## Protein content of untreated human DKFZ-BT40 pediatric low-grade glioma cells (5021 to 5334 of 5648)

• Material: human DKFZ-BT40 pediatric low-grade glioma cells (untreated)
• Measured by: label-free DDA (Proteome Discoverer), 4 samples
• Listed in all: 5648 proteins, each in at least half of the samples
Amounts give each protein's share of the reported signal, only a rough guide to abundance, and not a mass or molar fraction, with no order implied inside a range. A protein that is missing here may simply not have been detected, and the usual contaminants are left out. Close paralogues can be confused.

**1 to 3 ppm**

| gene name | accession | protein name |
| --- | --- | --- |
| ABI3 | Q9P2A4 | ABI gene family member 3 |
| BCOR | Q6W2J9 | BCL-6 corepressor |
| CDK5RAP1 | Q96SZ6 | Mitochondrial tRNA methylthiotransferase CDK5RAP1 |
| EP400 | Q96L91 | E1A-binding protein p400 |
| EVA1B | Q9NVM1 | Protein eva-1 homolog B |
| FYTTD1 | Q96QD9 | UAP56-interacting factor |
| IFT46 | Q9NQC8 | Intraflagellar transport protein 46 homolog |
| IMP3 | Q9NV31 | U3 small nucleolar ribonucleoprotein protein IMP3 |
| KCNMA1 | Q12791 | Calcium-activated potassium channel subunit alpha-1 |
| LARP1B | Q659C4 | La-related protein 1B |
| LILRA6 | Q6PI73 | Leukocyte immunoglobulin-like receptor subfamily A member 6 |
| MAP4K3 | Q8IVH8 | Mitogen-activated protein kinase kinase kinase kinase 3 |
| MICALL2 | Q8IY33 | MICAL-like protein 2 |
| MLPH | Q9BV36 | Melanophilin |
| MTPAP | Q9NVV4 | Poly(A) RNA polymerase, mitochondrial |
| NMES1 | Q9C002 | Normal mucosa of esophagus-specific gene 1 protein |
| PJA2 | O43164 | E3 ubiquitin-protein ligase Praja-2 |
| PRKCH | P24723 | Protein kinase C eta type |
| RNF2 | Q99496 | E3 ubiquitin-protein ligase RING2 |
| SAAL1 | Q96ER3 | Protein SAAL1 |
| SENP6 | Q9GZR1 | Sentrin-specific protease 6 |
| SMARCA2 | P51531 | SWI/SNF-related matrix-associated actin-dependent regulator of chromatin subfamily A member 2 |
| SNX33 | Q8WV41 | Sorting nexin-33 |
| THAP12 | O43422 | 52 kDa repressor of the inhibitor of the protein kinase |
| TRIAP1 | O43715 | TP53-regulated inhibitor of apoptosis 1 |
| UAP1L1 | Q3KQV9 | UDP-N-acetylhexosamine pyrophosphorylase-like protein 1 |
| VNN1 | O95497 | Pantetheinase |
| VPS41 | P49754 | Vacuolar protein sorting-associated protein 41 homolog |
| WASH2P | Q6VEQ5 | WAS protein family homolog 2 |

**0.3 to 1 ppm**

| gene name | accession | protein |
| --- | --- | --- |
| AADAT | Q8N5Z0 | Kynurenine/alpha-aminoadipate aminotransferase, mitochondrial |
| ABCB10 | Q9NRK6 | ATP-binding cassette sub-family B member 10, mitochondrial |
| ABHD17C | Q6PCB6 | Alpha/beta hydrolase domain-containing protein 17C |
| ACSS3 | Q9H6R3 | Acyl-CoA synthetase short-chain family member 3, mitochondrial |
| ACTR5 | Q9H9F9 | Actin-related protein 5 |
| AGFG2 | O95081 | Arf-GAP domain and FG repeat-containing protein 2 |
| AHDC1 | Q5TGY3 | Transcription factor Gibbin |
| AKAP11 | Q9UKA4 | A-kinase anchor protein 11 |
| AKR1C2 | P52895 | Aldo-keto reductase family 1 member C2 |
| ALG3 | Q92685 | Dol-P-Man:Man(5)GlcNAc(2)-PP-Dol alpha-1,3-mannosyltransferase |
| ANAPC5 | Q9UJX4 | Anaphase-promoting complex subunit 5 |
| ANKRD28 | O15084 | Serine/threonine-protein phosphatase 6 regulatory ankyrin repeat subunit A |
| AP3M2 | P53677 | AP-3 complex subunit mu-2 |
| ARHGEF11 | O15085 | Rho guanine nucleotide exchange factor 11 |
| ARHGEF6 | Q15052 | Rho guanine nucleotide exchange factor 6 |
| ARID4B | Q4LE39 | AT-rich interactive domain-containing protein 4B |
| ARMH3 | Q5T2E6 | Armadillo-like helical domain-containing protein 3 |
| ARRB1 | P49407 | Beta-arrestin-1 |
| ATP2A3 | Q93084 | Sarcoplasmic/endoplasmic reticulum calcium ATPase 3 |
| AURKA | O14965 | Aurora kinase A |
| AVL9 | Q8NBF6 | Late secretory pathway protein AVL9 homolog |
| BCL7A | Q4VC05 | B-cell CLL/lymphoma 7 protein family member A |
| BCL7B | Q9BQE9 | B-cell CLL/lymphoma 7 protein family member B |
| BCR | P11274 | Breakpoint cluster region protein |
| BIRC3 | Q13489 | Baculoviral IAP repeat-containing protein 3 |
| BOLA1 | Q9Y3E2 | BolA-like protein 1 |
| BRD9 | Q9H8M2 | Bromodomain-containing protein 9 |
| CACUL1 | Q86Y37 | CDK2-associated and cullin domain-containing protein 1 |
| CC2D1B | Q5T0F9 | Coiled-coil and C2 domain-containing protein 1B |
| CCDC127 | Q96BQ5 | Coiled-coil domain-containing protein 127 |
| CCDC88A | Q3V6T2 | Girdin |
| CCNB1 | P14635 | G2/mitotic-specific cyclin-B1 |
| CCND1 | P24385 | G1/S-specific cyclin-D1 |
| CCND2 | P30279 | G1/S-specific cyclin-D2 |
| CCNT1 | O60563 | Cyclin-T1 |
| CCPG1 | Q9ULG6 | Cell cycle progression protein 1 |
| CDIPT | O14735 | CDP-diacylglycerol--inositol 3-phosphatidyltransferase |
| CDKN2C | P42773 | Cyclin-dependent kinase 4 inhibitor C |
| CEND1 | Q8N111 | Cell cycle exit and neuronal differentiation protein 1 |
| CENPC | Q03188 | Centromere protein C |
| CENPF | P49454 | Centromere protein F |
| CEPT1 | Q9Y6K0 | Choline/ethanolaminephosphotransferase 1 |
| CHD2 | O14647 | Chromodomain-helicase-DNA-binding protein 2 |
| CHUK | O15111 | Inhibitor of nuclear factor kappa-B kinase subunit alpha |
| CKAP2 | Q8WWK9 | Cytoskeleton-associated protein 2 |
| CLMN | Q96JQ2 | Calmin |
| CNNM3 | Q8NE01 | Metal transporter CNNM3 |
| COBLL1 | Q53SF7 | Cordon-bleu protein-like 1 |
| COQ8B | Q96D53 | Atypical kinase COQ8B, mitochondrial |
| CPT1C | Q8TCG5 | Palmitoyl thioesterase CPT1C |
| CTCF | P49711 | Transcriptional repressor CTCF |
| CUL7 | Q14999 | Cullin-7 |
| CYHR1 | Q6ZMK1 | Cysteine and histidine-rich protein 1 |
| DCAF1 | Q9Y4B6 | DDB1- and CUL4-associated factor 1 |
| DDX31 | Q9H8H2 | ATP-dependent DNA helicase DDX31 |
| DDX55 | Q8NHQ9 | ATP-dependent RNA helicase DDX55 |
| DDX59 | Q5T1V6 | Probable ATP-dependent RNA helicase DDX59 |
| DENND1A | Q8TEH3 | DENN domain-containing protein 1A |
| DENND5A | Q6IQ26 | DENN domain-containing protein 5A |
| DHX37 | Q8IY37 | Probable ATP-dependent RNA helicase DHX37 |
| DOP1B | Q9Y3R5 | Protein DOP1B |
| DOT1L | Q8TEK3 | Histone-lysine N-methyltransferase, H3 lysine-79 specific |
| DPH2 | Q9BQC3 | 2-(3-amino-3-carboxypropyl)histidine synthase subunit 2 |
| EBAG9 | O00559 | Receptor-binding cancer antigen expressed on SiSo cells |
| EFNB2 | P52799 | Ephrin-B2 |
| ELP5 | Q8TE02 | Elongator complex protein 5 |
| EML2 | O95834 | Echinoderm microtubule-associated protein-like 2 |
| ENPP4 | Q9Y6X5 | Bis(5'-adenosyl)-triphosphatase ENPP4 |
| ENSEMBL:ENSBTAP00000024462 | ENSEMBL:ENSBTAP00000024462 | (Bos taurus) 47 kDa protein |
| ENSEMBL:ENSBTAP00000037665 | ENSEMBL:ENSBTAP00000037665 | (Bos taurus) similar to Pregnancy zone protein, partial |
| ENTPD4 | Q9Y227 | Ectonucleoside triphosphate diphosphohydrolase 4 |
| EXOC6 | Q8TAG9 | Exocyst complex component 6 |
| FAHD2B | Q6P2I3 | Oxaloacetate tautomerase FAHD2B, mitochondrial |
| FAM167A | Q96KS9 | Protein FAM167A |
| FAM171A2 | A8MVW0 | Protein FAM171A2 |
| FAM234A | Q9H0X4 | Protein FAM234A |
| FAM76B | Q5HYJ3 | Protein FAM76B |
| FBXL18 | Q96ME1 | F-box/LRR-repeat protein 18 |
| FBXO17 | Q96EF6 | F-box only protein 17 |
| FBXO38 | Q6PIJ6 | F-box only protein 38 |
| FBXO44 | Q9H4M3 | F-box only protein 44 |
| FCGRT | P55899 | IgG receptor FcRn large subunit p51 |
| FNDC1 | Q4ZHG4 | Fibronectin type III domain-containing protein 1 |
| FOXJ2 | Q9P0K8 | Forkhead box protein J2 |
| FSIP2 | Q5CZC0 | Fibrous sheath-interacting protein 2 |
| GGT7 | Q9UJ14 | Glutathione hydrolase 7 |
| GINS2 | Q9Y248 | DNA replication complex GINS protein PSF2 |
| GLCCI1 | Q86VQ1 | Glucocorticoid-induced transcript 1 protein |
| GMEB1 | Q9Y692 | Glucocorticoid modulatory element-binding protein 1 |
| GMEB2 | Q9UKD1 | Glucocorticoid modulatory element-binding protein 2 |
| GNA14 | O95837 | Guanine nucleotide-binding protein subunit alpha-14 |
| GPX7 | Q96SL4 | Glutathione peroxidase 7 |
| GXYLT1 | Q4G148 | Glucoside xylosyltransferase 1 |
| HDAC8 | Q9BY41 | Histone deacetylase 8 |
| HEATR5A | Q86XA9 | HEAT repeat-containing protein 5A |
| HECTD4 | Q9Y4D8 | Probable E3 ubiquitin-protein ligase HECTD4 |
| HERC2 | O95714 | E3 ubiquitin-protein ligase HERC2 |
| HIVEP3 | Q5T1R4 | Transcription factor HIVEP3 |
| HJURP | Q8NCD3 | Holliday junction recognition protein |
| HLTF | Q14527 | Helicase-like transcription factor |
| HMGN2 | P05204 | Non-histone chromosomal protein HMG-17 |
| HMGN5 | P82970 | High mobility group nucleosome-binding domain-containing protein 5 |
| HSP90AA2P | Q14568 | Heat shock protein HSP 90-alpha A2 |
| HSPA1L | P34931 | Heat shock 70 kDa protein 1-like |
| HTATIP2 | Q9BUP3 | Protein HTATIP2 |
| IFRD2 | Q12894 | Interferon-related developmental regulator 2 |
| INTS15 | Q96N11 | Integrator complex subunit 15 |
| IRGQ | Q8WZA9 | Immunity-related GTPase family Q protein |
| ITFG1 | Q8TB96 | T-cell immunomodulatory protein |
| ITM2B | Q9Y287 | Integral membrane protein 2B |
| ITPRIP | Q8IWB1 | Inositol 1,4,5-trisphosphate receptor-interacting protein |
| ITSN2 | Q9NZM3 | Intersectin-2 |
| KATNA1 | O75449 | Katanin p60 ATPase-containing subunit A1 |
| KCTD10 | Q9H3F6 | BTB/POZ domain-containing adapter for CUL3-mediated RhoA degradation protein 3 |
| KDELR1 | P24390 | ER lumen protein-retaining receptor 1 |
| KDM1B | Q8NB78 | Lysine-specific histone demethylase 2 |
| KIAA1143 | Q96AT1 | Uncharacterized protein KIAA1143 |
| KIAA1217 | Q5T5P2 | Sickle tail protein homolog |
| KIAA1671 | Q9BY89 | Uncharacterized protein KIAA1671 |
| KIF13A | Q9H1H9 | Kinesin-like protein KIF13A |
| KIF1B | O60333 | Kinesin-like protein KIF1B |
| KMT2B | Q9UMN6 | Histone-lysine N-methyltransferase 2B |
| KTI12 | Q96EK9 | Protein KTI12 homolog |
| LDLRAP1 | Q5SW96 | Low density lipoprotein receptor adapter protein 1 |
| LENG8 | Q96PV6 | Leukocyte receptor cluster member 8 |
| LIG4 | P49917 | DNA ligase 4 |
| LRRC15 | Q8TF66 | Leucine-rich repeat-containing protein 15 |
| LRRC41 | Q15345 | Leucine-rich repeat-containing protein 41 |
| LSM14B | Q9BX40 | Protein LSM14 homolog B |
| LYRM7 | Q5U5X0 | Complex III assembly factor LYRM7 |
| LZTS2 | Q9BRK4 | Leucine zipper putative tumor suppressor 2 |
| MAOA | P21397 | Amine oxidase [flavin-containing] A |
| MAP3K1 | Q13233 | Mitogen-activated protein kinase kinase kinase 1 |
| MCEE | Q96PE7 | Methylmalonyl-CoA epimerase, mitochondrial |
| MCL1 | Q07820 | Induced myeloid leukemia cell differentiation protein Mcl-1 |
| MED10 | Q9BTT4 | Mediator of RNA polymerase II transcription subunit 10 |
| MED13L | Q71F56 | Mediator of RNA polymerase II transcription subunit 13-like |
| MED21 | Q13503 | Mediator of RNA polymerase II transcription subunit 21 |
| MED24 | O75448 | Mediator of RNA polymerase II transcription subunit 24 |
| MED26 | O95402 | Mediator of RNA polymerase II transcription subunit 26 |
| MED7 | O43513 | Mediator of RNA polymerase II transcription subunit 7 |
| MICAL2 | O94851 | [F-actin]-monooxygenase MICAL2 |
| MIGA2 | Q7L4E1 | Mitoguardin 2 |
| MKLN1 | Q9UL63 | Muskelin |
| MLKL | Q8NB16 | Mixed lineage kinase domain-like protein |
| MLST8 | Q9BVC4 | Target of rapamycin complex subunit LST8 |
| MLYCD | O95822 | Malonyl-CoA decarboxylase, mitochondrial |
| MRPS21 | P82921 | Small ribosomal subunit protein bS21m |
| MTR | Q99707 | Methionine synthase |
| MXRA7 | P84157 | Matrix-remodeling-associated protein 7 |
| NACC2 | Q96BF6 | Nucleus accumbens-associated protein 2 |
| NCAPD3 | P42695 | Condensin-2 complex subunit D3 |
| NCAPH2 | Q6IBW4 | Condensin-2 complex subunit H2 |
| NDEL1 | Q9GZM8 | Nuclear distribution protein nudE-like 1 |
| NDUFAF5 | Q5TEU4 | Arginine-hydroxylase NDUFAF5, mitochondrial |
| NEGR1 | Q7Z3B1 | Neuronal growth regulator 1 |
| NFYC | Q13952 | Nuclear transcription factor Y subunit gamma |
| NHERF2 | Q15599 | Na(+)/H(+) exchange regulatory cofactor NHE-RF2 |
| NLRP1 | Q9C000 | NACHT, LRR and PYD domains-containing protein 1 |
| NRBP2 | Q9NSY0 | Nuclear receptor-binding protein 2 |
| NSMAF | Q92636 | Protein FAN |
| NSMCE3 | Q96MG7 | Non-structural maintenance of chromosomes element 3 homolog |
| NSRP1 | Q9H0G5 | Nuclear speckle splicing regulatory protein 1 |
| NTM | Q9P121 | Neurotrimin |
| NUB1 | Q9Y5A7 | NEDD8 ultimate buster 1 |
| NVL | O15381 | Nuclear valosin-containing protein-like |
| OLFML3 | Q9NRN5 | Olfactomedin-like protein 3 |
| OTUD7B | Q6GQQ9 | OTU domain-containing protein 7B |
| P2RX4 | Q99571 | P2X purinoceptor 4 |
| PAG1 | Q9NWQ8 | Phosphoprotein associated with glycosphingolipid-enriched microdomains 1 |
| PAIP2 | Q9BPZ3 | Polyadenylate-binding protein-interacting protein 2 |
| PAK4 | O96013 | Serine/threonine-protein kinase PAK 4 |
| PAPPA | Q13219 | Pappalysin-1 |
| PCDHGC3 | Q9UN70 | Protocadherin gamma-C3 |
| PCYOX1L | Q8NBM8 | Prenylcysteine oxidase 1-like |
| PDGFC | Q9NRA1 | Platelet-derived growth factor C |
| PDK1 | Q15118 | [Pyruvate dehydrogenase (acetyl-transferring)] kinase isozyme 1, mitochondrial |
| PDZD11 | Q5EBL8 | PDZ domain-containing protein 11 |
| PEAK1 | Q9H792 | Inactive tyrosine-protein kinase PEAK1 |
| PGPEP1 | Q9NXJ5 | Pyroglutamyl-peptidase 1 |
| PHC3 | Q8NDX5 | Polyhomeotic-like protein 3 |
| PHF10 | Q8WUB8 | PHD finger protein 10 |
| PHF12 | Q96QT6 | PHD finger protein 12 |
| PIK3R1 | P27986 | Phosphatidylinositol 3-kinase regulatory subunit alpha |
| PITPNC1 | Q9UKF7 | Cytoplasmic phosphatidylinositol transfer protein 1 |
| PITPNM1 | O00562 | Membrane-associated phosphatidylinositol transfer protein 1 |
| PLPP3 | O14495 | Phospholipid phosphatase 3 |
| PNPLA2 | Q96AD5 | Patatin-like phospholipase domain-containing protein 2 |
| POLR1F | Q3B726 | DNA-directed RNA polymerase I subunit RPA43 |
| POM121 | Q96HA1 | Nuclear envelope pore membrane protein POM 121 |
| POM121C | A8CG34 | Nuclear envelope pore membrane protein POM 121C |
| PPFIBP2 | Q8ND30 | Liprin-beta-2 |
| PPIL2 | Q13356 | RING-type E3 ubiquitin-protein ligase PPIL2 |
| PPT2 | Q9UMR5 | Lysosomal thioesterase PPT2 |
| PTGR2 | Q8N8N7 | Prostaglandin reductase 2 |
| PTP4A1 | Q93096 | Protein tyrosine phosphatase type IVA 1 |
| PTPRJ | Q12913 | Receptor-type tyrosine-protein phosphatase eta |
| RAB43 | Q86YS6 | Ras-related protein Rab-43 |
| RABEPK | Q7Z6M1 | Rab9 effector protein with kelch motifs |
| RAP2A | P10114 | Ras-related protein Rap-2a |
| RBFA | Q8N0V3 | Putative ribosome-binding factor A, mitochondrial |
| RBM4B | Q9BQ04 | RNA-binding protein 4B |
| RBMXL1 | Q96E39 | RNA binding motif protein, X-linked-like-1 |
| RFC1 | P35251 | Replication factor C subunit 1 |
| RFX1 | P22670 | MHC class II regulatory factor RFX1 |
| RICTOR | Q6R327 | Rapamycin-insensitive companion of mTOR |
| RILPL1 | Q5EBL4 | RILP-like protein 1 |
| RMC1 | Q96DM3 | Regulator of MON1-CCZ1 complex |
| RNF31 | Q96EP0 | E3 ubiquitin-protein ligase RNF31 |
| RNF5 | Q99942 | E3 ubiquitin-protein ligase RNF5 |
| RPF2 | Q9H7B2 | Ribosome production factor 2 homolog |
| RPP38 | P78345 | Ribonuclease P protein subunit p38 |
| RTF2 | Q9BY42 | Replication termination factor 2 |
| RUNX1 | Q01196 | Runt-related transcription factor 1 |
| RXRB | P28702 | Retinoic acid receptor RXR-beta |
| SACS | Q9NZJ4 | Sacsin |
| SAMD1 | Q6SPF0 | Sterile alpha motif domain-containing protein 1 |
| SBNO1 | A3KN83 | Protein strawberry notch homolog 1 |
| SCAMP2 | O15127 | Secretory carrier-associated membrane protein 2 |
| SDC3 | O75056 | Syndecan-3 |
| SDE2 | Q6IQ49 | Splicing regulator SDE2 |
| SELENOO | Q9BVL4 | Protein adenylyltransferase SelO, mitochondrial |
| SEPTIN6 | Q14141 | Septin-6 |
| SHMT1 | P34896 | Serine hydroxymethyltransferase, cytosolic |
| SHROOM3 | Q8TF72 | Protein Shroom3 |
| SIN3B | O75182 | Paired amphipathic helix protein Sin3b |
| SLC17A5 | Q9NRA2 | Sialin |
| SLC25A46 | Q96AG3 | Mitochondrial outer membrane protein SLC25A46 |
| SLC30A6 | Q6NXT4 | Zinc transporter 6 |
| SMG5 | Q9UPR3 | Nonsense-mediated mRNA decay factor SMG5 |
| SNED1 | Q8TER0 | Sushi, nidogen and EGF-like domain-containing protein 1 |
| SNRK | Q9NRH2 | SNF-related serine/threonine-protein kinase |
| SNX19 | Q92543 | Sorting nexin-19 |
| SNX24 | Q9Y343 | Sorting nexin-24 |
| SPG11 | Q96JI7 | Spatacsin |
| SRPX2 | O60687 | Sushi repeat-containing protein SRPX2 |
| STK11IP | Q8N1F8 | Serine/threonine-protein kinase 11-interacting protein |
| SYTL2 | Q9HCH5 | Synaptotagmin-like protein 2 |
| TACC3 | Q9Y6A5 | Transforming acidic coiled-coil-containing protein 3 |
| TAF5 | Q15542 | Transcription initiation factor TFIID subunit 5 |
| TATDN2 | Q93075 | 3'-5' RNA nuclease TATDN2 |
| TBC1D2 | Q9BYX2 | TBC1 domain family member 2A |
| TBC1D22B | Q9NU19 | TBC1 domain family member 22B |
| TBX3 | O15119 | T-box transcription factor TBX3 |
| TEAD1 | P28347 | Transcriptional enhancer factor TEF-1 |
| TLE1 | Q04724 | Transducin-like enhancer protein 1 |
| TLK1 | Q9UKI8 | Serine/threonine-protein kinase tousled-like 1 |
| TMEM245 | Q9H330 | Transmembrane protein 245 |
| TNRC6B | Q9UPQ9 | Trinucleotide repeat-containing gene 6B protein |
| TONSL | Q96HA7 | Tonsoku-like protein |
| TPMT | P51580 | Thiopurine S-methyltransferase |
| TRABD | Q9H4I3 | TraB domain-containing protein |
| TRADD | Q15628 | Tumor necrosis factor receptor type 1-associated DEATH domain protein |
| TRAPPC11 | Q7Z392 | Trafficking protein particle complex subunit 11 |
| TRAPPC13 | A5PLN9 | Trafficking protein particle complex subunit 13 |
| TRPS1 | Q9UHF7 | Zinc finger transcription factor Trps1 |
| TRPT1 | Q86TN4 | tRNA 2'-phosphotransferase 1 |
| TSC22D2 | O75157 | TSC22 domain family protein 2 |
| TTC17 | Q96AE7 | Tetratricopeptide repeat protein 17 |
| TTI2 | Q6NXR4 | TELO2-interacting protein 2 |
| TUT1 | Q9H6E5 | Speckle targeted PIP5K1A-regulated poly(A) polymerase |
| UBAC1 | Q9BSL1 | Ubiquitin-associated domain-containing protein 1 |
| UBAP1 | Q9NZ09 | Ubiquitin-associated protein 1 |
| UBR2 | Q8IWV8 | E3 ubiquitin-protein ligase UBR2 |
| UNC93B1 | Q9H1C4 | Protein unc-93 homolog B1 |
| USP13 | Q92995 | Ubiquitin carboxyl-terminal hydrolase 13 |
| USP20 | Q9Y2K6 | Ubiquitin carboxyl-terminal hydrolase 20 |
| USP42 | Q9H9J4 | Ubiquitin carboxyl-terminal hydrolase 42 |
| UST | Q9Y2C2 | Uronyl 2-sulfotransferase |
| VPS26C | O14972 | Vacuolar protein sorting-associated protein 26C |
| VPS8 | Q8N3P4 | Vacuolar protein sorting-associated protein 8 homolog |
| WASHC2C | Q9Y4E1 | WASH complex subunit 2C |
| YJU2 | Q9BW85 | Splicing factor YJU2 |
| YPEL5 | P62699 | Protein yippee-like 5 |
| ZBTB8OS | Q8IWT0 | Protein archease |
| ZDHHC13 | Q8IUH4 | Palmitoyltransferase ZDHHC13 |
| ZFAND6 | Q6FIF0 | AN1-type zinc finger protein 6 |
| ZFYVE1 | Q9HBF4 | Zinc finger FYVE domain-containing protein 1 |
| ZMYM3 | Q14202 | Zinc finger MYM-type protein 3 |
| ZNF280C | Q8ND82 | Zinc finger protein 280C |
| ZNF532 | Q9HCE3 | Zinc finger protein 532 |
| ZNF598 | Q86UK7 | E3 ubiquitin-protein ligase ZNF598 |
| ZNF609 | O15014 | Zinc finger protein 609 |
| ZNF830 | Q96NB3 | Zinc finger protein 830 |
| ZNHIT6 | Q9NWK9 | Box C/D snoRNA protein 1 |